**VIT_08s0007g02490, thioredoxin-dependent peroxiredoxin, Vitis vinifera**

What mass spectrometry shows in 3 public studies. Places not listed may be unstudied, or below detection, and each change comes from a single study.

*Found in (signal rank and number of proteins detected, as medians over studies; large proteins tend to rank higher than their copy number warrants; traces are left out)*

- leaf (Vitis vinifera with Grapevine red blotch virus): #31 of 3000 (1 study)
- leaf: #32 of 2900 (1 study)
- leaf petiole: #57 of 3900 (1 study)
- leaf petiole (Vitis vinifera with Grapevine red blotch virus): #62 of 4000 (1 study)
- young leaf: #53 of 2400 (1 study)
- young leaf (Vitis vinifera with Grapevine red blotch virus): #56 of 2400 (1 study)
- berry mesocarp: #65 of 1400 (1 study)
- berry skin (Vitis vinifera with Vitis berlandieri with Vitis riparia): #100 of 1000 (1 study)
- berry skin: #130 of 1000 (1 study)
- berry skin (Vitis vinifera with Vitis labrusca): #150 of 820 (1 study)

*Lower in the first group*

- berry mesocarp of Niagara Rosada grapevine; veraison vs pre-veraison: 2.2x (n=3)
- berry mesocarp of Niagara Rosada grapevine; post-veraison vs pre-veraison: 2.8x (n=3)